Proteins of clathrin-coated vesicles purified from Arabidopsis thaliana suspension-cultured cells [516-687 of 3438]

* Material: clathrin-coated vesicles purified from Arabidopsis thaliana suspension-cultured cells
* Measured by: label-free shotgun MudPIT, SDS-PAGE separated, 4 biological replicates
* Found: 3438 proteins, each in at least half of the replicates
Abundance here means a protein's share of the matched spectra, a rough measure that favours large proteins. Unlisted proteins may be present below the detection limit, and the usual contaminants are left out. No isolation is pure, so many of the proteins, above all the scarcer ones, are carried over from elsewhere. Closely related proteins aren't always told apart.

gene	protein name	share (ppm)	known location
RPL21E	Large ribosomal subunit protein eL21x/eL21w	320	
RPS7B	Small ribosomal subunit protein eS7y	320	
PUX2	Plant UBX domain-containing protein 2	320	membrane
CPK8	Calcium-dependent protein kinase 8	320	cell membrane
ATJ3	Chaperone protein dnaJ 3	320	membrane
At1g78200	Probable protein phosphatase 2C 17	320	
ZIP2	Zinc transporter 2	320	cell membrane
accD	Acetyl-coenzyme A carboxylase carboxyl transferase subunit beta, chloroplastic	320	plastid and chloroplast
SEC13A	Protein transport protein SEC13 homolog A	320	Golgi and endoplasmic reticulum
At1g07790/H2B/At5g22880/…	Histone H2B.1	320	nucleus and chromosome
ARL8A/ARL8B	ADP-ribosylation factor-like protein 8a	320	late endosome membrane and lysosome
FBA6	Fructose-bisphosphate aldolase 6, cytosolic	320	cytoplasm and cytosol
VIK	Serine/threonine-protein kinase VIK	310	vacuole
RH3	DEAD-box ATP-dependent RNA helicase 3, chloroplastic	310	plastid and chloroplast
At1g20760	Calcium-binding EF hand family protein	310	
METK3	S-adenosylmethionine synthase 3	310	cytoplasm
At3g47670	Plant invertase/pectin methylesterase inhibitor superfamily protein	310	
LYK5	Protein LYK5	310	cell membrane
At5g28740	Tetratricopeptide repeat (TPR)-like superfamily protein	310	
At1g33590	Leucine-rich repeat (LRR) family protein	310	
SCPL49	Serine carboxypeptidase-like 49	310	secreted
At5g47940	unknown protein	310	
VHA-F	V-type proton ATPase subunit F	310	vacuole
MSR2	Protein MANNAN SYNTHESIS-RELATED 2	310	Golgi
At1g10490/At3g57940	RNA cytidine acetyltransferase 1	310	nucleus and nucleolus
ACA10	Calcium-transporting ATPase 10, plasma membrane-type	310	membrane
ENODL15	Early nodulin-like protein 15	310	cell membrane
At3g55410	2-oxoglutarate dehydrogenase, E1 component	310	
ABCC4	ABC transporter C family member 4	310	cell membrane and vacuole
RPL12B	Large ribosomal subunit protein uL11y	300	
At5g18500	Probable receptor-like protein kinase At5g18500	300	cell membrane
At4g15640	unknown protein	300	
CALS9	Callose synthase 9	300	cell membrane
At5g10730	NAD(P)-binding Rossmann-fold superfamily protein	300	
NHL2	NDR1/HIN1-like protein 2	300	cell membrane
RPL10AA	Large ribosomal subunit protein uL1z	300	
LYM3	LysM domain-containing GPI-anchored protein 3	300	cell membrane
FER4	Ferritin-4, chloroplastic	300	plastid and chloroplast
AT3G53990.1	Adenine nucleotide alpha hydrolases-like superfamily protein	290	
DRG3	Developmentally-regulated G-protein 3	290	
VPS35A	Vacuolar protein sorting-associated protein 35A	290	cytoplasm and endosome membrane
SYP122	Syntaxin-122	290	membrane
PRA1B1	PRA1 family protein B1	290	endosome membrane
HSP70-4	Heat shock 70 kDa protein 4	290	cytoplasm and cytosol
12803709		290	
At1g52540	Protein kinase superfamily protein	290	
PRP19B	Pre-mRNA-processing factor 19 homolog 2	290	nucleus
At2g37050	Leucine-rich repeat protein kinase family protein	290	
TMN8/TMN9	Transmembrane 9 superfamily member 8	290	endosome membrane and Golgi
RPS14A	Small ribosomal subunit protein uS11z	290	cytoplasm
LAP1	Leucine aminopeptidase 1	290	cytoplasm
At3g03140	Tudor/PWWP/MBT superfamily protein	290	
At2g38770	P-loop containing nucleoside triphosphate hydrolases superfamily protein	290	
CAM7	Calmodulin-7	290	cell membrane and nucleus
At2g26780	ARM repeat superfamily protein	290	
CLASP	CLIP-associated protein	290	cytoplasm and cytoskeleton
At2g37990	Ribosome biogenesis regulatory protein homolog	290	nucleus
At1g72230	Cupredoxin superfamily protein	280	
PIP2-5	Probable aquaporin PIP2-5	280	cell membrane
PGM2	Probable 2,3-bisphosphoglycerate-independent phosphoglycerate mutase 2	280	cytoplasm
BSK2	Serine/threonine-protein kinase BSK2	280	cell membrane
CIPK8	CBL-interacting serine/threonine-protein kinase 8	280	
AT5G19780.1		280	
BIK1	Serine/threonine-protein kinase BIK1	280	cell membrane and endosome membrane
At4g02630	Protein kinase superfamily protein	280	
YchF1	Obg-like ATPase 1	280	cytoplasm and cytosol
At1g56140	Probable LRR receptor-like serine/threonine-protein kinase At1g56140	280	membrane
TUBB4	Tubulin beta-4 chain	280	cytoplasm and cytoskeleton
RPS19C	Small ribosomal subunit protein eS19x	270	
CCD1	Carotenoid 9,10(9',10')-cleavage dioxygenase 1	270	cytoplasm
CCT5	T-complex protein 1 subunit epsilon	270	cytoplasm
RPL18C	Large ribosomal subunit protein eL18x	270	
VTI11	Vesicle transport v-SNARE 11	270	Golgi and prevacuolar compartment membrane
RPS9C	Small ribosomal subunit protein uS4y	270	
PAT24	Protein S-acyltransferase 24	270	Golgi and cytoplasmic vesicle membrane
ARP4	Actin-related protein 4	270	nucleus and cytoplasm
RLP51	Receptor-like protein 51	270	cell membrane
PIP1-3/PIP1-2/PIP1-1/…	Aquaporin PIP1-3	270	cell membrane
NRPB2	DNA-directed RNA polymerase II subunit 2	270	nucleus
At1g42960	expressed protein localized to the inner membrane of the chloroplast.	270	
At1g65720	unknown protein	270	
CLC-D	Chloride channel protein CLC-d	260	membrane
BAG1	BAG family molecular chaperone regulator 8, chloroplastic	260	plastid and chloroplast
MCM5	DNA replication licensing factor MCM5	260	nucleus and cytoplasm
At3g59110	Protein kinase superfamily protein	260	
UPF1	Regulator of nonsense transcripts 1 homolog	260	cytoplasm and p-body
At2g01630	Glucan endo-1,3-beta-glucosidase 3	260	cell membrane
CRCK3	Calmodulin-binding receptor-like cytoplasmic kinase 3	260	cytoplasm
PDIL2-3	Protein disulfide-isomerase 2-3	260	endoplasmic reticulum
RPS13A	Small ribosomal subunit protein uS15z	260	
RPL12A/RPL12B/RPL12C	Large ribosomal subunit protein uL11z	260	
At2g03430	Ankyrin repeat family protein	260	
ACT11	Actin-11	260	cytoplasm and cytoskeleton
APS1	ATP sulfurylase 1, chloroplastic	260	plastid and chloroplast
NAT12	Nucleobase-ascorbate transporter 12	260	cell membrane
CBF5	H/ACA ribonucleoprotein complex subunit 4	260	nucleus and nucleolus
APS4	ATP sulfurylase 4, chloroplastic	260	plastid and chloroplast
BHP	Serine/threonine-protein kinase 12	260	cytoplasm and cytosol
VHA-B1	V-type proton ATPase subunit B1	260	vacuole
CCT6A/CCT6B	T-complex protein 1 subunit zeta 1	260	cytoplasm
G6PD2	Glucose-6-phosphate 1-dehydrogenase 2, chloroplastic	250	plastid and chloroplast
At5g48380	Probably inactive leucine-rich repeat receptor-like protein kinase At5g48380	250	cell membrane
LTPG31	Non-specific lipid transfer protein GPI-anchored 31	250	cell membrane
At3g18240	Small ribosomal subunit protein mS35 mitochondrial conserved domain-containing protein	250	
At5g36230	ARM repeat superfamily protein	250	
RPS3C	Small ribosomal subunit protein uS3x	250	
CRK2	Cysteine-rich receptor-like protein kinase 2	250	membrane
CBL9	Calcineurin B-like protein 9	250	cell membrane
TMKL1	Putative kinase-like protein TMKL1	250	membrane
At3g17020	Adenine nucleotide alpha hydrolases-like superfamily protein	250	
RPL30B	Large ribosomal subunit protein eL30y	250	
At1g14910	Putative clathrin assembly protein At1g14910	250	membrane and clathrin-coated pit
RH35	DEAD-box ATP-dependent RNA helicase 35	250	
RABA2A	Ras-related protein RABA2a	250	endosome membrane and Golgi
CLPC2	Chaperone protein ClpC2, chloroplastic	240	plastid and chloroplast
PES	Pescadillo homolog	240	nucleus and nucleolus
CPK27	Calcium-dependent protein kinase 27	240	membrane
AHASS1	Acetolactate synthase small subunit 1, chloroplastic	240	plastid and chloroplast
RABD1	Ras-related protein RABD1	240	Golgi
WAT1	Protein WALLS ARE THIN 1	240	vacuole
At4g31810	Small ribosomal subunit protein mS47	240	mitochondrion
PED1	3-ketoacyl-CoA thiolase 2, peroxisomal	240	peroxisome and glyoxysome
ABCF3	ABC transporter F family member 3	240	
At1g32860	Glucan endo-1,3-beta-glucosidase 11	240	secreted and cell wall
VTI12	Vesicle transport v-SNARE 12	240	Golgi and prevacuolar compartment membrane
SEC3A	Exocyst complex component SEC3A	240	cytoplasm and cytosol
AT2G37620.1		240	
At4g12980	Cytochrome b561 and DOMON domain-containing protein At4g12980	240	membrane
At1g73650	Protein of unknown function (DUF1295)	240	
PRA1B2	PRA1 family protein B2	240	endosome membrane
At4g08350	Putative transcription elongation factor SPT5 homolog 1	240	nucleus
NRPA2	DNA-directed RNA polymerase I subunit 2	240	nucleus
RABG3A	Ras-related protein RABG3a	240	cell membrane
RPS9M	Small ribosomal subunit protein uS9m	230	mitochondrion
RABE1C	Ras-related protein RABE1c	230	Golgi and cell membrane
RPS20A	Small ribosomal subunit protein uS10z/uS10x	230	
AT3G53750.1	actin 3	230	
RHM2	Trifunctional UDP-glucose 4,6-dehydratase/UDP-4-keto-6-deoxy-D-glucose 3,5-epimerase/UDP-4-keto-L-rhamnose-reductase RHM2	230	
AT1G23940.1	ARM repeat superfamily protein	230	
TOC75-3	Protein TOC75-3, chloroplastic	230	plastid and chloroplast
At5g35200	Putative clathrin assembly protein At5g35200	230	membrane and clathrin-coated pit
RH38	DEAD-box ATP-dependent RNA helicase 38	230	cytoplasm and nucleus
atpA	ATP synthase subunit alpha, chloroplastic	230	plastid and chloroplast
RPL30C	Large ribosomal subunit protein eL30x	230	
RPL32B	Large ribosomal subunit protein eL32y	230	
SRF7	Protein STRUBBELIG-RECEPTOR FAMILY 7	230	membrane
TUBB5	Tubulin beta-5 chain	230	cytoplasm and cytoskeleton
UPL3	E3 ubiquitin-protein ligase UPL3	230	
CDC5	Cell division cycle 5-like protein	230	nucleus
CARK1	Receptor-like cytoplasmic kinase 1	230	cytoplasm and cytosol
IMPA2	Importin subunit alpha-2	230	nucleus
NSN1	Guanine nucleotide-binding protein-like NSN1	230	nucleus and nucleolus
RS2Z33	Serine/arginine-rich splicing factor RS2Z33	230	nucleus
At1g07750	RmlC-like cupins superfamily protein	230	
RPL34B	Large ribosomal subunit protein eL34y	230	
BIR2	Inactive LRR receptor-like serine/threonine-protein kinase BIR2	230	cell membrane
GSTF8	Glutathione S-transferase F8, chloroplastic	230	plastid and chloroplast
EOL1	Protein ENHANCER OF LHP1 1	230	nucleus
At3g62310	Probable pre-mRNA-splicing factor ATP-dependent RNA helicase DEAH2	230	
At2g34040	Apoptosis inhibitory protein 5 (API5)	230	
PDH-E1 BETA/E1-BETA-2	Pyruvate dehydrogenase E1 component subunit beta-2, chloroplastic	230	plastid and chloroplast
ANN1	Annexin D1	230	cytoplasm and cytosol
At5g11240	transducin family protein / WD-40 repeat family protein	220	
GSTU19	Glutathione S-transferase U19	220	cytoplasm and cytosol
At1g12230	Aldolase superfamily protein	220	
NIT4	Bifunctional nitrilase/nitrile hydratase NIT4	220	cell membrane
At5g05160	Probable leucine-rich repeat receptor-like protein kinase At5g05160	220	membrane
NRPA1	DNA-directed RNA polymerase I subunit 1	220	nucleus
AT5G04830	Nuclear transport factor 2 (NTF2) family protein	220	
MCM3	DNA replication licensing factor MCM3	220	nucleus
At1g53645	hydroxyproline-rich glycoprotein family protein	220	
PRS2	Ribose-phosphate pyrophosphokinase 2, chloroplastic	220	plastid and chloroplast